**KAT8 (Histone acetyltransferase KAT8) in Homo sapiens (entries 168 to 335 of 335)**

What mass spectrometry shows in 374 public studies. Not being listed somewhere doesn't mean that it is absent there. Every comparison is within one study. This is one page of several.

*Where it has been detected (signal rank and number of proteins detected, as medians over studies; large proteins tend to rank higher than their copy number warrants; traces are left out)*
- HEK293T cells (Homo sapiens with Severe acute respiratory syndrome coronavirus 2)  #3500 of 5200 (1 study)
- SK-N-BE(2) cells (Homo sapiens with Human alphaherpesvirus 3)  #3600 of 5600 (1 study)
- U2OS cells  #4200 of 7700 (6 studies, 2900 to 5500)
- iPSC-derived myoblasts  #3600 of 5700 (1 study)
- A375 cells  #4300 of 8000 (5 studies, 3300 to 5600)
- blood neutrophils  #3400 of 5000 (1 study)
- LX-2 cells  #4100 of 7300 (2 studies, 3900 to 4400)
- HEK293T cells  #4100 of 7200 (18 studies, middle half 3300 to 4300)
- OE33 cells  #3600 of 5500 (1 study)
- cervical squamous cell carcinoma cells  #3800 of 6300 (1 study)
- LPS141 cells  #3900 of 6600 (1 study)
- NT2-D1 cells  #3400 of 4800 (1 study)
- KM12C cells  #4000 of 6800 (1 study)
- Ishikawa cells  #4000 of 6800 (1 study)
- BT-474 cells  #4300 of 8000 (2 studies, 3800 to 4900)
- OVCAR-8 cells  #3900 of 6300 (2 studies, 3500 to 4200)
- MCF-7 cells  #4200 of 7400 (13 studies, middle half 3300 to 4700)
- SD-1 cells  #3700 of 5700 (1 study)
- OCI-AML3 cells  #3800 of 6000 (1 study)
- mesenchymal stem cells  #4100 of 6900 (2 studies, 3400 to 4800)
- Huh7 cells (Homo sapiens with Severe acute respiratory syndrome coronavirus 2)  #4300 of 7600 (1 study)
- Mono-Mac-6 cells  #3800 of 6000 (1 study)
- H441 cells  #4300 of 7700 (2 studies, 3700 to 5000)
- HaCaT cells  #4500 of 8400 (3 studies, 3000 to 5800)
- Huh7 cells  #4600 of 8700 (4 studies, 3900 to 6500)
- prostate cancer cells  #4900 of 9600 (1 study)
- A549-ACE2 cells  #3600 of 5100 (1 study)
- colorectal tumor  #4500 of 8000 (2 studies, 4000 to 4900)
- SK-N-BE(2) cells  #4000 of 6600 (2 studies, 3200 to 4900)
- prostate cancer organoids  #4200 of 7100 (1 study)
- HEK293 cells  #4300 of 7200 (21 studies, middle half 3400 to 4500)
- lentoid bodies  #4700 of 8700 (1 study)
- pancreatic cancer cells  #4200 of 7000 (2 studies, 3300 to 5200)
- HEL92.1.7 cells  #3900 of 5800 (1 study)
- skin tumor  #4100 of 6500 (1 study)
- AML cells  #3900 of 6000 (3 studies, 3300 to 3900)
- PNT1A cells  #3700 of 5300 (1 study)
- medulloblastoma  #4500 of 7700 (2 studies, 3400 to 5600)
- MFM223 and MDA-MB-231 cells  #4300 of 6900 (1 study)
- SK-MEL-2 cells  #4200 of 6600 (1 study)
- WM239A cells  #4300 of 7200 (1 study)
- cortical organoids  #4000 of 6100 (1 study)
- RC-K8 cells  #4600 of 7800 (1 study)
- MDA-MB-231 cells  #5000 of 9400 (3 studies, 3500 to 5100)
- RKO cells  #4400 of 7100 (4 studies, 1500 to 4800)
- liver metastasis  #4400 of 7000 (1 study)
- KM12SM cells  #4300 of 6700 (1 study)
- trophectoderm-like cells  #5000 of 8600 (1 study)
- HT-29 cells  #4600 of 7500 (3 studies, 3700 to 4600)
- OVCAR-3 cells  #5000 of 8700 (2 studies, 4400 to 5500)
- transplanted colon organoids  #4400 of 6700 (1 study)
- colon cancer cells  #4200 of 6100 (1 study)
- HFFF-TERT fibroblasts (Homo sapiens with human cytomegalovirus)  #4600 of 7300 (1 study)
- fibroblasts (Homo sapiens with Murine respirovirus)  #4600 of 7300 (1 study)
- SNU-C5 cells (Homo sapiens with Escherichia coli)  #5100 of 9100 (1 study)
- T47D cells  #4300 of 6400 (2 studies, 3900 to 4800)
- fibroblasts  #4500 of 7000 (2 studies, 4400 to 4700)
- head and neck squamous cell carcinoma tumor  #5200 of 9200 (1 study)
- iPSC-derived microglia  #4400 of 6500 (1 study)
- PEO1 cells  #4300 of 6300 (1 study)
- osteoblasts  #4600 of 7100 (1 study)
- bone marrow mesenchymal stem cells  #4600 of 7100 (1 study)
- SNU-C5 cells  #4900 of 8000 (1 study)
- colon organoids  #4800 of 7500 (1 study)
- pancreatic tumor  #5000 of 8200 (2 studies, 4500 to 5500)
- HEK293 Flp-In cells  #5100 of 8400 (1 study)
- kidney tubular epithelial cells  #5300 of 9200 (1 study)
- TT cells  #5000 of 8100 (1 study)
- HMC3 cells  #5000 of 8100 (2 studies, 4700 to 5300)
- COR-L24 cells  #5200 of 8500 (1 study)
- LS1034 cells  #5000 of 7900 (1 study)
- retinal pigment epithelium  #4800 of 7100 (1 study)
- hTERT RPE-1 cells  #4800 of 7100 (1 study)
- NCI-H929 cells  #5200 of 8500 (1 study)
- OECM-1 cells  #4600 of 6700 (1 study)
- MEL202 R625G-DEG cells  #5100 of 7900 (1 study)
- exocrine pancreas  #4700 of 6700 (1 study)
- LNCaP cells  #4700 of 6700 (3 studies, 3200 to 5300)
- A-498 cells  #4900 of 7400 (1 study)
- induced neurons  #5000 of 7600 (3 studies, 3600 to 5100)
- H1299 cells  #5000 of 7500 (2 studies, 5000 to 5100)
- cultured cancer cells  #5300 of 8300 (1 study)
- hESC-derived organoids  #5000 of 7200 (1 study)
- PSN1 cells  #5600 of 8900 (1 study)
- SU.86.86 cells  #5300 of 7900 (1 study)
- A431 cells  #5400 of 7900 (1 study)
- KYSE-270 cells  #5500 of 8300 (1 study)
- PC-3 cells  #5800 of 9000 (1 study)
- SK-MEL-147 cells  #5500 of 8000 (1 study)
- NCI-H2030 cells  #5500 of 7900 (1 study)
- medulloblastoma tumor  #5600 of 8300 (1 study)

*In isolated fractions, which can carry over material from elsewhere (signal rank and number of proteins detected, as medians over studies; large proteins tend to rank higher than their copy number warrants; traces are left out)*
- Huh7 cells, nucleus  #1100 of 4200 (1 study)
- HEK293 cells, chromatin  #1200 of 4500 (1 study)

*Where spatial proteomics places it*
- nucleus  U2OS cells, NCI-H1568 cells, NCI-H1975 cells, NCI-H2009 cells, NCI-H727 cells, Flp-In 293 cells, HEK293 cells, iNeurons
- chromatin  U2OS cells

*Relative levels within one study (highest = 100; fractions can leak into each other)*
- SNU-182 cells 100, HepG2 cells 68, Hep3B cells 41, HLF cells 39, down to SNU-387 cells 12
- Panc 10.05 cells 100, AsPC-1 cells 53, MIA PaCa-2 cells 52, SW1990 cells 50, down to PANC-1 cells 25
- SNU-182 cells 100, HepG2 cells 69, Hep3B cells 41, HLF cells 39, down to SNU-387 cells 12
- fractions of neural stem cells: nucleus 100, whole 30, cytosol 20

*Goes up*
- DZNep vs vehicle, SARS-CoV infected — primary normal human bronchial epithelial cells (NHBE) grown in culture — 1.5× (n=6)
- MG132 (from 2 h after infection) vs no MG132, in vaccinia virus infection at 12 h — human HFFF-TERT fibroblasts — 1.4× (n=3)
- large cell neuroendocrine carcinoma vs adenocarcinoma — early-stage non-small cell lung cancer tumours — 1.3× (n=10)
- 8 days vs 0 min of differentiation — human pluripotent stem cells differentiating into cerebral organoids — 1.3× (n=4)
- Sertoli cell only syndrome vs obstructive azoospermia with normal spermatogenesis — formalin-fixed paraffin-embedded testis biopsies from men with azoospermia — 5.7× (n=9)

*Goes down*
- BRAF inhibitor-resistant vs sensitive A375 cells — human A375 melanoma cells — quantified only in Sensitive (n=3)
- bleomycin (60 ug/mL, 72 h) vs DMSO control — human A549 lung adenocarcinoma cells — 1.6× (n=5)
- EBV infection (4 days) vs uninfected — primary B cells isolated from human peripheral blood and cultured — 2.4× (n=3)
- EBV infection (7 days) vs uninfected — primary B cells isolated from human peripheral blood and cultured — 2.6× (n=3)
- EBV infection (14 days) vs uninfected — primary B cells isolated from human peripheral blood and cultured — 2.5× (n=3)
- EBV infection (28 days) vs uninfected — primary B cells isolated from human peripheral blood and cultured — 2.4× (n=3)
- cortical organoids (IDMA medium) vs undifferentiated iPSCs — 10-week cortical organoids differentiated from human induced pluripotent stem cells vs human induced pluripotent stem cells (UCLiOO017-A-1 line) — 2.1× (n=3)
- cortical organoids (BrainPhys medium) vs undifferentiated iPSCs — 10-week cortical organoids differentiated from human induced pluripotent stem cells vs human induced pluripotent stem cells (UCLiOO017-A-1 line) — 4.4× (n=3)
- 5 µM FRB44 vs untreated — patient-derived GNS166 glioma stem cells cultured as adherent neural stem cell cultures — 2× (n=4)
- 5 µM FRB56 vs untreated — patient-derived GNS166 glioma stem cells cultured as adherent neural stem cell cultures — 2.1× (n=4)
- gefitinib-resistant HCC827/GR vs parental HCC827 — human HCC827 lung adenocarcinoma cells — 5.5× (n=3)
- MG132 vs DMSO in complete medium — human HEK293T cells — 1.6× (n=4)
- MG132 vs DMSO in cysteine-free medium — human HEK293T cells — 1.5× (n=4)
- 14 days on 3D PDMS scaffolds vs day 0 — CD34-positive hematopoietic stem cells from mobilized peripheral blood of healthy donors, expanded in vitro — 1.6× (n=4)
- replicative senescent vs proliferative — NP-40-insoluble fraction of human IMR90 lung fibroblasts — 1.6× (n=4)
- replicative senescent vs proliferative, both ATP-supplemented — NP-40-insoluble fraction of human IMR90 lung fibroblasts — 1.7× (n=4)
- replicative senescent vs proliferative — total lysate of human IMR90 lung fibroblasts — 1.7× (n=4)
- induced hepatocytes vs iPSCs, both control — induced hepatocytes differentiated from human iPSCs in culture vs human induced pluripotent stem cells — 1.5× (n=5)
- day 7 of neuronal induction vs undifferentiated iPSCs — human iPSC-derived cells carrying doxycycline-inducible NGN2, cultured feeder-free — 1.6× (n=3)
- iPSC 201B7 vs parental dermal fibroblasts — human induced pluripotent stem cells 201B7 vs human dermal fibroblasts HDF1388 in culture — 1.8× (n=3)
- iPSC-derived endothelial cells (day 21) vs undifferentiated iPSCs — human iPSC-derived endothelial cells vs human induced pluripotent stem cells — 3× (n=3)
- day 17 of differentiation vs day 0 — human induced pluripotent stem cells differentiated into keratinocytes in culture — 1.6× (n=5)
- day 7 of neuronal differentiation vs undifferentiated iPSCs — human KOLF2.1J iPSCs differentiated into neurons in culture — 2× (n=5)
- day 10 of neuronal differentiation vs undifferentiated iPSCs — human KOLF2.1J iPSCs differentiated into neurons in culture — 2.1× (n=5)
- day 14 of neuronal differentiation vs undifferentiated iPSCs — human KOLF2.1J iPSCs differentiated into neurons in culture — 2.3× (n=5)
- day 21 of neuronal differentiation vs undifferentiated iPSCs — human KOLF2.1J iPSCs differentiated into neurons in culture — 2.5× (n=5)
- day 28 of neuronal differentiation vs undifferentiated iPSCs — human KOLF2.1J iPSCs differentiated into neurons in culture — 3.8× (n=5)
- day 4 of differentiation vs day 0 iPSCs — human Ff-I01 iPSCs differentiated into hepatocyte-like cells in 2D culture — 2.1× (n=2)
- day 7 of differentiation vs day 0 iPSCs — human Ff-I01 iPSCs differentiated into hepatocyte-like cells in 2D culture — 1.4× (n=3)
- day 9 of differentiation vs day 0 iPSCs — human Ff-I01 iPSCs differentiated into hepatocyte-like cells in 2D culture — 1.6× (n=3)
- day 11 of differentiation vs day 0 iPSCs — human Ff-I01 iPSCs differentiated into hepatocyte-like cells in 2D culture — 1.5× (n=3); this study has 3 more such comparisons
- heat shock (0 h recovery) vs mock shock — NP-40-soluble proteins of human K562 cells — 2.1× (n=3)
- heat shock (1 h recovery) vs mock shock — NP-40-soluble proteins of human K562 cells — 1.5× (n=3)
- heat shock (2 h recovery) vs mock shock — NP-40-soluble proteins of human K562 cells — 1.4× (n=3)
- day 15 of differentiation vs day 0, wild type — human LUHMES cells differentiated towards neurons in culture — 1.8× (n=3)
- palbociclib (7 days) vs DMSO, in serum-containing medium — human MDA-MB-231 breast cancer cells — 2.2× (n=2)
- palbociclib (7 days) vs DMSO, serum-free medium for the last 24 h — human MDA-MB-231 breast cancer cells — 2× (n=3)
- day 59 duct-like organoids vs day 13 pancreatic progenitors — pancreatic cells differentiated in vitro from human embryonic stem cell line HUES8 — 1.4× (n=3)
- day 18 vs day 0 of neuronal induction, 2D culture — human ReNcell neural stem cells differentiated into neurons — 1.6× (n=2)
- 10 µM TCBPA vs DMSO (4 days) — in vitro differentiated human SGBS adipocytes — 1.8× (n=4)
- 10 µM TBBPA vs DMSO (8 days) — in vitro differentiated human SGBS adipocytes — 1.7× (n=4)
- 10 µM TCBPA vs DMSO (8 days) — in vitro differentiated human SGBS adipocytes — 1.6× (n=4)
- FT671 vs DMSO, undifferentiated — human SH-SY5Y neuroblastoma cells — 1.6× (n=3)
- 2% DMSO vs N2B27 medium without DMSO — human naive pluripotent stem cells differentiated in 2D culture toward trophectoderm — 1.6×
- DON plus prostratin vs untreated — human U937 promonocytic cells — 1.3× (n=3)
- aging vs control — human WI-38 fibroblast cells — 2.8×

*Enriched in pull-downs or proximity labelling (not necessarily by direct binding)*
- PLK1-3HA pull-down vs control pull-down — anti-HA pull-downs from human cultured cells arrested in mitosis with nocodazole and treated with BI-2536 — 21× (n=6)
- MOF WT pull-down vs empty vector — anti-HA pull-downs from human HEK293F cells transfected with MOF constructs — 11000× (n=3)
- MOF 3KR pull-down vs empty vector — anti-HA pull-downs from human HEK293F cells transfected with MOF constructs — 8300× (n=3)
- MBD3-3xFLAG pull-down vs untagged control pull-down — anti-FLAG pull-downs from nuclear extract of human induced pluripotent stem cells — quantified only in MBD3-FLAG (n=3)
- ERα-Flag BAR without doxycycline vs with doxycycline (ERα-Flag silenced) — anti-Flag BAR pull-downs from human MCF7-Tet-Off cells with inducible ERα-Flag — 5× (n=3)
- anti-PCGF6 pull-down vs rabbit IgG, DMSO-treated cells — RIME pull-downs from human OCI-Ly7 lymphoma cells — quantified only in PCGF6 DMSO (n=4)
- FLAG-KANSL2 pull-down vs parental cells without tag — anti-FLAG pull-downs from human THP1 cells — 2.1× (n=4)
- FLAG-KAT8 pull-down vs parental cells without tag — anti-FLAG pull-downs from human THP1 cells — 46× (n=4)

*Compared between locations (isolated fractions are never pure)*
- nucleus vs cytosol, resting cells — Homo sapiens CD4+ T cells — 2.1× higher (n=3)
- foreskin fibroblasts vs H9 embryonic stem cells — Homo sapiens — 1.5× lower (n=3)
- foreskin fibroblasts vs HS980 embryonic stem cells — Homo sapiens — 1.7× lower (n=3)
- nuclear fraction vs cytoplasmic fraction — Homo sapiens HEK293F cells — 3.2× higher (n=4)
- HepG2 cells vs PH5CH hepatocytes — Homo sapiens — 2.4× higher (n=3)
- nucleus vs whole cell input — human neural stem cells — 3.1× higher (n=4)
- nucleus vs cytosol — human neural stem cells — 4.9× higher (n=4)
- RKO cells vs iPSCs — Homo sapiens — 1.5× lower (n=3)

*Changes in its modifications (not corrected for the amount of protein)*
- S348 phosphorylation (Q9H7Z6): DYRK1A(WT)-SFB overexpression vs parental — human RPE-1 retinal pigment epithelial cells — 1.8× lower (n=4)
- S348 phosphorylation (Q9H7Z6): kinase-dead DYRK1A(K188R)-SFB vs wild-type DYRK1A-SFB overexpression — human RPE-1 retinal pigment epithelial cells — 1.5× higher (n=4)